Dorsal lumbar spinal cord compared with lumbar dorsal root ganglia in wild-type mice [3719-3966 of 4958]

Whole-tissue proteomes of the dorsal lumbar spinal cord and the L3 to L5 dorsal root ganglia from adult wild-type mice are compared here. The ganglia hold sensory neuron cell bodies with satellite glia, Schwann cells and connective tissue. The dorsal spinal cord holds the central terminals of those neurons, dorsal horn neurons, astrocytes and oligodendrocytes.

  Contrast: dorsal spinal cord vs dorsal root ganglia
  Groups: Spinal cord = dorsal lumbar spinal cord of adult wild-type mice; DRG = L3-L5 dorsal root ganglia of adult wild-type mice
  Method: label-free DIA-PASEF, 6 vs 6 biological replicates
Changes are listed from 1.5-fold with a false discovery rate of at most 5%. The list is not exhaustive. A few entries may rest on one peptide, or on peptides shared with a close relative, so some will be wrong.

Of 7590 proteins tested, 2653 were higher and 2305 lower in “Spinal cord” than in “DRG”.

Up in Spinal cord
Neural proliferation differentiation and control protein 1 (Npdc1): 2×, 6/6 agree; Growth factor receptor-bound protein 10 (Grb10): 2×, 6/6 agree; PTB-containing, cubilin and LRP1-interacting protein (Pid1): 2×, 6/6 agree; Zinc finger C2HC domain-containing protein 1A (Zc2hc1a): 2×, 6/6 agree; Lysophospholipase-like protein 1 (Lyplal1): 2×, 6/6 agree; Queuine tRNA-ribosyltransferase catalytic subunit 1 (Qtrt1): 2×, 6/6 agree; Reticulon-2 (Rtn2): 2×, 6/6 agree; Protein PALS1 (Pals1): 2×, 6/6 agree; Immunoglobulin-binding protein 1 (Igbp1): 2×, 6/6 agree; Ankyrin-3 (Ank3): 2×, 6/6 agree; Diacylglycerol lipase-beta (Daglb): 2×, 6/6 agree; Glycerophosphodiester phosphodiesterase domain-containing protein 5 (Gdpd5): 1.9×, 6/6 agree.
Charged multivesicular body protein 6 (Chmp6): 1.9×, 6/6 agree; Dihydrolipoyllysine-residue succinyltransferase component of 2-oxoglutarate dehydrogenase complex, mitochondrial (Dlst): 1.9×, 6/6 agree; Calcineurin B homologous protein 1 (Chp1): 1.9×, 6/6 agree; Methionyl-tRNA formyltransferase, mitochondrial (Mtfmt): 1.9×, 6/6 agree; Glutaredoxin-related protein 5, mitochondrial (Glrx5): 1.9×, 6/6 agree; Tripartite motif-containing protein 3 (Trim3): 1.9×, 6/6 agree; D-glutamate cyclase, mitochondrial (Dglucy): 1.9×, 6/6 agree; Adenomatous polyposis coli protein (Apc): 1.9×, 6/6 agree; Dedicator of cytokinesis protein 1 (Dock1/Dock5): 1.9×, 6/6 agree; Sorting nexin-16 (Snx16): 1.9×, 6/6 agree; Pyruvate kinase PKLR (Pklr/Pkm): 1.9×, 6/6 agree; Tyrosine--tRNA ligase, mitochondrial (Yars2): 1.9×, 6/6 agree.
Receptor-type tyrosine-protein phosphatase gamma (Ptprg): 1.9×, 6/6 agree; Cytosolic arginine sensor for mTORC1 subunit 2 (Castor2): 1.9×, 6/6 agree; Kynurenine--oxoglutarate transaminase 3 (Kyat3): 1.9×, 6/6 agree; Ras-related C3 botulinum toxin substrate 1 (Rac1): 1.9×, 6/6 agree; TIP41-like protein (Tiprl): 1.9×, 6/6 agree; Microtubule-associated protein 1A (Map1a): 1.9×, 6/6 agree; Sideroflexin-1 (Sfxn1): 1.9×, 6/6 agree; Transmembrane and coiled-coil domains protein 2 (Tmcc2): 1.9×, 6/6 agree; SLIT-ROBO Rho GTPase-activating protein 3 (Srgap3): 1.9×, 6/6 agree; Methylglutaconyl-CoA hydratase, mitochondrial (Auh): 1.9×, 6/6 agree; Complex III assembly factor LYRM7 (Lyrm7): 1.9×, 6/6 agree; Serine/threonine-protein kinase 32C (Stk32c): 1.9×, 6/6 agree.
Mitochondrial import inner membrane translocase subunit Tim17-B (Timm17b): 1.9×, 6/6 agree; Ribosome-recycling factor, mitochondrial (Mrrf): 1.9×, 6/6 agree; Upstream stimulatory factor 2 (Usf2): 1.9×, 3/3 agree; Nuclear transport factor 2 (Nutf2): 1.9×, 6/6 agree; Serine/threonine-protein kinase PAK 1 (Pak1/Pak2/Pak3): 1.9×, 6/6 agree; Spermatogenesis-defective protein 39 homolog (Vipas39): 1.9×, 6/6 agree; Casein kinase II subunit alpha' (Csnk2a2): 1.9×, 6/6 agree; Phosphatidylinositol 5-phosphate 4-kinase type-2 alpha (Pip4k2a): 1.9×, 6/6 agree; Reticulon-4 receptor-like 1 (Rtn4rl1): 1.9×, 6/6 agree; Tubulin beta-2B chain (Tubb2b): 1.9×, 6/6 agree; Unconventional myosin-Va (Myo5a): 1.9×, 6/6 agree; RNA 2'-O-methyltransferase FBLL1 (Fbll1): 1.9×, 6/6 agree.
Dual specificity protein phosphatase 3 (Dusp3): 1.9×, 6/6 agree; Ras-related protein Rap-2c (Rap2c): 1.9×, 6/6 agree; SPRY domain-containing protein 4 (Spryd4): 1.9×, 6/6 agree; Katanin p60 ATPase-containing subunit A-like 1 (Katnal1): 1.9×, 6/6 agree; E3 ubiquitin-protein ligase PPP1R11 (Ppp1r11): 1.9×, 6/6 agree; Ubiquitin-conjugating enzyme E2 L3 (Ube2l3): 1.9×, 6/6 agree; NADH-ubiquinone oxidoreductase chain 5 (Mtnd5): 1.9×, 6/6 agree; Cullin-associated NEDD8-dissociated protein 1 (Cand1): 1.9×, 6/6 agree; Netrin-G2 (Ntng2): 1.9×, 6/6 agree; Cytochrome c oxidase subunit 5A, mitochondrial (Cox5a): 1.9×, 6/6 agree; Rho GTPase-activating protein 7 (Dlc1): 1.9×, 6/6 agree; Jupiter microtubule associated homolog 2 (Jpt2): 1.9×, 6/6 agree.
LYR motif-containing protein 1 (Lyrm1): 1.9×, 6/6 agree; E3 ubiquitin-protein ligase TRIM9 (Trim9): 1.9×, 6/6 agree; Dynamin-3 (Dnm3): 1.9×, 6/6 agree; Rab GDP dissociation inhibitor beta (Gdi2): 1.9×, 6/6 agree; Coiled-coil domain-containing protein 127 (Ccdc127): 1.9×, 6/6 agree; Nucleoporin NDC1 (Ndc1): 1.9×, 6/6 agree; Protein O-GlcNAcase (Oga): 1.9×, 6/6 agree; Chymotrypsin-like elastase family member 3B (Cela3b): 1.9×, 6/6 agree; Protein arginine N-methyltransferase 5 (Prmt5): 1.9×, 6/6 agree; Serine/threonine-protein phosphatase 2A 56 kDa regulatory subunit gamma isoform (Ppp2r5c): 1.9×, 6/6 agree; Protein NDRG3 (Ndrg3): 1.9×, 6/6 agree; NAD(P)H pyrophosphatase NUDT13, mitochondrial (Nudt13): 1.9×, 6/6 agree.
Serine/threonine-protein phosphatase 6 regulatory ankyrin repeat subunit A (Ankrd28): 1.9×, 6/6 agree; Lysosomal-trafficking regulator (Lyst): 1.9×, 6/6 agree; Palmitoyltransferase ZDHHC20 (Zdhhc20): 1.9×, 6/6 agree; Lipoyl amidotransferase LIPT1, mitochondrial (Lipt1): 1.9×, 6/6 agree; Cytoplasmic aconitate hydratase (Aco1): 1.9×, 6/6 agree; Ras-related protein Rab-12 (Rab12): 1.9×, 6/6 agree; Pyruvate dehydrogenase E1 component subunit alpha, somatic form, mitochondrial (Pdha1): 1.9×, 6/6 agree; Rho GTPase-activating protein 27 (Arhgap27): 1.9×, 6/6 agree; Multiple epidermal growth factor-like domains protein 10 (Megf10): 1.9×, 6/6 agree; Gatd3a: 1.9×, 6/6 agree; Voltage-dependent L-type calcium channel subunit beta-1 (Cacnb1): 1.9×, 6/6 agree; Phosphofurin acidic cluster sorting protein 2 (Pacs2): 1.9×, 6/6 agree.
Solute carrier organic anion transporter family member 3A1 (Slco3a1): 1.9×, 6/6 agree; Voltage-dependent calcium channel subunit alpha-2/delta-1 (Cacna2d1): 1.9×, 6/6 agree; Septin-10 (Septin10): 1.9×, 6/6 agree; Adhesion G-protein coupled receptor G1 (Adgrg1): 1.9×, 6/6 agree; DOMON domain-containing protein FRRS1L (Frrs1l): 1.9×, 6/6 agree; ER degradation-enhancing alpha-mannosidase-like protein 3 (Edem3): 1.9×, 6/6 agree; Neural cell adhesion molecule L1 (L1cam): 1.9×, 6/6 agree; PRKCA-binding protein (Pick1): 1.9×, 6/6 agree; ATP synthase F(1) complex subunit delta, mitochondrial (Atp5f1d): 1.9×, 6/6 agree; Glycine cleavage system H protein, mitochondrial (Gcsh): 1.9×, 5/5 agree; Nucleoporin SEH1 (Seh1l): 1.9×, 6/6 agree; cAMP and cAMP-inhibited cGMP 3',5'-cyclic phosphodiesterase 10A (Pde10a): 1.9×, 6/6 agree.
GRB10-interacting GYF protein 2 (Gigyf2): 1.9×, 6/6 agree; Centromere protein V (Cenpv): 1.9×, 6/6 agree; 5'-deoxynucleotidase HDDC2 (Hddc2): 1.9×, 6/6 agree; Succinyl-CoA:3-ketoacid coenzyme A transferase 1, mitochondrial (Oxct1): 1.9×, 6/6 agree; Ras-related protein Rab-8A (Rab8a): 1.9×, 6/6 agree; Leukocyte surface antigen CD47 (Cd47): 1.9×, 6/6 agree; Iron-responsive element-binding protein 2 (Ireb2): 1.9×, 6/6 agree; Protein dispatched homolog 2 (Disp2): 1.9×, 6/6 agree; Dehydrogenase/reductase SDR family member 11 (Dhrs11): 1.9×, 6/6 agree; Synaptosomal-associated protein 23 (Snap23): 1.9×, 6/6 agree; ARF GTPase-activating protein GIT1 (Git1): 1.9×, 6/6 agree; Proton-coupled zinc antiporter SLC30A1 (Slc30a1): 1.9×, 6/6 agree.
Guanine nucleotide-binding protein subunit alpha-13 (Gna13): 1.9×, 6/6 agree; Inositol polyphosphate-4-phosphatase type I A (Inpp4a): 1.9×, 6/6 agree; Serine/threonine-protein phosphatase PP1-gamma catalytic subunit (Ppp1cc): 1.9×, 6/6 agree; Cytochrome b5 reductase 4 (Cyb5r4): 1.9×, 6/6 agree; Calmodulin-regulated spectrin-associated protein 3 (Camsap3): 1.9×, 6/6 agree; Myogenesis-regulating glycosidase (Myorg): 1.9×, 6/6 agree; TBC1 domain family member 5 (Tbc1d5): 1.9×, 6/6 agree; DGAT1/2-independent enzyme synthesizing storage lipids (Tmem68): 1.9×, 5/5 agree; Succinate dehydrogenase cytochrome b560 subunit, mitochondrial (Sdhc): 1.9×, 6/6 agree; Acid sphingomyelinase-like phosphodiesterase 3b (Smpdl3b): 1.9×, 6/6 agree; N-acyl-aromatic-L-amino acid amidohydrolase (carboxylate-forming) (Acy3): 1.9×, 6/6 agree; NudC domain-containing protein 2 (Nudcd2): 1.9×, 6/6 agree.
F-box only protein 31 (Fbxo31): 1.9×, 5/5 agree; COMM domain-containing protein 10 (Commd10): 1.9×, 6/6 agree; Beta-synuclein (Sncb/Sncg): 1.9×, 6/6 agree; Ras-related protein Rab-14 (Rab14): 1.8×, 6/6 agree.

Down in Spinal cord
CDKN2A-interacting protein (Cdkn2aip): 1.9×, 6/6 agree; Putative hydrolase DDAH2 (Ddah2): 1.8×, 6/6 agree; Vacuolar protein sorting-associated protein 4B (Vps4b): 1.8×, 6/6 agree; Large ribosomal subunit protein uL29 (Rpl35): 1.8×, 6/6 agree; Glucose-fructose oxidoreductase domain-containing protein 2 (Gfod2): 1.8×, 6/6 agree; GPI-anchor transamidase component GPAA1 (Gpaa1): 1.8×, 6/6 agree; Integrator complex subunit 4 (Ints4): 1.8×, 6/6 agree; Dolichyl-diphosphooligosaccharide--protein glycosyltransferase subunit 1 (Rpn1): 1.8×, 6/6 agree; Splicing factor 3B subunit 1 (Sf3b1): 1.8×, 6/6 agree; Ectonucleotide pyrophosphatase/phosphodiesterase family member 1 (Enpp1): 1.8×, 6/6 agree.
26S proteasome non-ATPase regulatory subunit 7 (Psmd7): 1.8×, 6/6 agree; Formin-like protein 3 (Fmnl3): 1.8×, 4/4 agree; Protein Hook homolog 3 (Hook3): 1.8×, 6/6 agree; Dynein light chain Tctex-type 3 (Dynlt3): 1.8×, 6/6 agree; Polyadenylate-binding protein 1 (Pabpc1): 1.8×, 6/6 agree; Zinc finger CCHC domain-containing protein 18 (Zcchc18): 1.8×, 6/6 agree; Acetoacetyl-CoA synthetase (Aacs): 1.8×, 6/6 agree; WW domain-binding protein 4 (Wbp4): 1.8×, 5/5 agree; ATP-dependent RNA helicase DHX30 (Dhx30): 1.8×, 6/6 agree; Zinc finger protein 800 (Znf800): 1.8×, 5/5 agree.
Phosphatidylinositol 4-kinase type 2-alpha (Pi4k2a): 1.8×, 6/6 agree; Serine/arginine-rich splicing factor 1 (Srsf1): 1.8×, 6/6 agree; Cholinesterase (Bche): 1.8×, 6/6 agree; Ubiquitin carboxyl-terminal hydrolase 10 (Usp10): 1.8×, 6/6 agree; Cationic amino acid transporter 2 (Slc7a2): 1.8×, 6/6 agree; Exosome complex component RRP41 (Exosc4): 1.8×, 6/6 agree; Heat shock protein HSP 90-beta (Hsp90ab1): 1.8×, 6/6 agree; Endoplasmic reticulum membrane protein complex subunit 7 (Emc7): 1.8×, 6/6 agree; CAAX prenyl protease 2 (Rce1): 1.8×, 3/3 agree; Cell division cycle and apoptosis regulator protein 1 (Ccar1): 1.8×, 6/6 agree.
Myristoylated alanine-rich C-kinase substrate (Marcks): 1.8×, 6/6 agree; Histone H1.0 (H1-0): 1.8×, 6/6 agree; DNA polymerase zeta catalytic subunit (Rev3l): 1.8×, 5/5 agree; Dol-P-Man:Man(5)GlcNAc(2)-PP-Dol alpha-1,3-mannosyltransferase (Alg3): 1.8×, 6/6 agree; Transmembrane protein 161A (Tmem161a): 1.8×, 6/6 agree; Cytochrome c oxidase subunit 7A2, mitochondrial (Cox7a2): 1.8×, 6/6 agree; Biogenesis of lysosome-related organelles complex 1 subunit 1 (Bloc1s1): 1.8×, 5/5 agree; Probable ATP-dependent RNA helicase DDX20 (Ddx20): 1.8×, 6/6 agree; Cytochrome P450 4X1 (Cyp4x1): 1.8×, 6/6 agree; Eukaryotic translation initiation factor 4 gamma 2 (Eif4g2): 1.8×, 6/6 agree.
Splicing factor 3B subunit 4 (Sf3b4): 1.8×, 6/6 agree; PWWP domain-containing DNA repair factor 3A (Pwwp3a): 1.8×, 6/6 agree; Afadin (Afdn): 1.8×, 6/6 agree; Coiled-coil domain-containing protein 186 (Ccdc186): 1.8×, 6/6 agree; Exosome complex component RRP4 (Exosc2): 1.8×, 6/6 agree; Protein Dr1 (Dr1): 1.8×, 6/6 agree; SPATS2-like protein (Spats2l): 1.8×, 6/6 agree; Peroxisome assembly protein 26 (Pex26): 1.8×, 6/6 agree; Peroxisomal acyl-coenzyme A oxidase 1 (Acox1): 1.8×, 6/6 agree; PH-interacting protein (Phip): 1.8×, 6/6 agree.
Ubiquitin-fold modifier 1 (Ufm1): 1.8×, 6/6 agree; Transmembrane protein 192 (Tmem192): 1.8×, 6/6 agree; Plectin (Plec): 1.8×, 6/6 agree; Dolichyl-diphosphooligosaccharide--protein glycosyltransferase subunit TUSC3 (Tusc3): 1.8×, 6/6 agree; Retinoid-inducible serine carboxypeptidase (Scpep1): 1.8×, 6/6 agree; Titin (Ttn): 1.8×, 6/6 agree; LIM domain kinase 2 (Limk2): 1.8×, 6/6 agree; REST corepressor 3 (Rcor3): 1.8×, 5/5 agree; Parafibromin (Cdc73): 1.8×, 6/6 agree; Desmin (Des/Ina/Nefh/…): 1.8×, 6/6 agree.
Cohesin subunit SA-1 (Stag1/Stag2): 1.8×, 6/6 agree; Serine/threonine-protein kinase Nek7 (Nek7): 1.8×, 6/6 agree; Pre-mRNA-splicing factor SYF1 (Xab2): 1.8×, 6/6 agree; Ubiquitin carboxyl-terminal hydrolase 19 (Usp19): 1.8×, 6/6 agree; Peroxisomal biogenesis factor 3 (Pex3): 1.8×, 6/6 agree; Zinc transporter 7 (Slc30a7): 1.8×, 6/6 agree; Diacylglycerol kinase gamma (Dgkg): 1.8×, 6/6 agree; Disks large homolog 5 (Dlg5): 1.8×, 6/6 agree; AP-5 complex subunit zeta-1 (Ap5z1): 1.8×, 6/6 agree; Non-POU domain-containing octamer-binding protein (Nono): 1.8×, 6/6 agree.
Putative phospholipase B-like 2 (Plbd2): 1.8×, 6/6 agree; Zinc finger protein 385B (Znf385b): 1.8×, 5/5 agree; Zinc finger protein 593 (Znf593): 1.8×, 4/4 agree; Cytoplasmic 60S subunit biogenesis factor ZNF622 (Znf622): 1.8×, 6/6 agree; Transmembrane protein 59 (Tmem59): 1.8×, 6/6 agree; Splicing factor, proline- and glutamine-rich (Sfpq): 1.8×, 6/6 agree; Syntenin-1 (Sdcbp): 1.8×, 6/6 agree; NADH-cytochrome b5 reductase 3 (Cyb5r3): 1.8×, 6/6 agree; SUMO-activating enzyme subunit 2 (Uba2): 1.8×, 6/6 agree; 3-ketoacyl-CoA thiolase A, peroxisomal (Acaa1a): 1.8×, 6/6 agree.
Chromodomain-helicase-DNA-binding protein 4 (Chd4): 1.8×, 6/6 agree; Rho-related GTP-binding protein RhoC (Rhoc): 1.8×, 6/6 agree; Dedicator of cytokinesis protein 7 (Dock7): 1.8×, 6/6 agree; Krev interaction trapped protein 1 (Krit1): 1.8×, 6/6 agree; Nuclear pore complex protein Nup54 (Nup54): 1.8×, 6/6 agree; Cyclic GMP-AMP phosphodiesterase SMPDL3A (Smpdl3a): 1.8×, 6/6 agree; STING ER exit protein (Steep1): 1.8×, 5/5 agree; Zinc finger MYM-type protein 2 (Zmym2): 1.8×, 6/6 agree; A-kinase anchor protein 12 (Akap12): 1.8×, 6/6 agree; ER membrane protein complex subunit 1 (Emc1): 1.8×, 6/6 agree.
Vesicle-associated membrane protein 5 (Vamp5): 1.8×, 5/5 agree; eIF5-mimic protein 2 (Bzw1): 1.8×, 6/6 agree; Calcium load-activated calcium channel (Tmco1): 1.8×, 6/6 agree; Lamin-B1 (Lmnb1): 1.8×, 6/6 agree; MOB kinase activator 1A (Mob1a/Mob1b): 1.8×, 6/6 agree; Serine/threonine-protein kinase LMTK1 (Aatk): 1.8×, 6/6 agree; Small nuclear ribonucleoprotein-associated protein B (Snrpb): 1.8×, 6/6 agree; Hspb11: 1.8×, 6/6 agree; Chitobiosyldiphosphodolichol beta-mannosyltransferase (Alg1): 1.8×, 6/6 agree; Eukaryotic peptide chain release factor subunit 1 (Etf1): 1.8×, 6/6 agree.
Signal recognition particle 19 kDa protein (Srp19): 1.8×, 6/6 agree; Probable E3 ubiquitin-protein ligase IRF2BPL (Irf2bpl): 1.8×, 6/6 agree; DNA-directed RNA polymerase II subunit RPB1 (Polr2a): 1.8×, 6/6 agree; Cell division cycle protein 23 homolog (Cdc23): 1.8×, 6/6 agree; F-box-like/WD repeat-containing protein TBL1XR1 (Tbl1xr1): 1.8×, 6/6 agree; La-related protein 4B (Larp4b): 1.8×, 6/6 agree; Protein PRRC2A (Prrc2a): 1.8×, 6/6 agree; Mitochondrial glycine transporter (Slc25a38): 1.8×, 2/2 agree; CapZ-interacting protein (Rcsd1): 1.8×, 6/6 agree; Male-enhanced antigen 1 (Mea1): 1.8×, 6/6 agree.
Eukaryotic translation initiation factor 2 subunit 3, X-linked (Eif2s3x): 1.8×, 6/6 agree; Oxysterol-binding protein-related protein 9 (Osbpl9): 1.8×, 6/6 agree; Exocyst complex component 1 (Exoc1): 1.8×, 6/6 agree; Fas apoptotic inhibitory molecule 1 (Faim): 1.8×, 6/6 agree; Scaffold attachment factor B1 (Safb): 1.8×, 6/6 agree; Ubiquitin-conjugating enzyme E2 J1 (Ube2j1): 1.8×, 6/6 agree; Capping protein, Arp2/3 and myosin-I linker protein 3 (Carmil3): 1.8×, 6/6 agree; Methenyltetrahydrofolate synthase domain-containing protein (Mthfsd): 1.8×, 6/6 agree; Sterol O-acyltransferase 1 (Soat1): 1.8×, 6/6 agree; Ataxin-2 (Atxn2): 1.8×, 6/6 agree.
CCR4-NOT transcription complex subunit 9 (Cnot9): 1.8×, 6/6 agree; Apolipoprotein D (Apod): 1.8×, 6/6 agree; E3 UFM1-protein ligase 1 (Ufl1): 1.8×, 6/6 agree; Glutathione S-transferase theta-1 (Gstt1): 1.8×, 6/6 agree.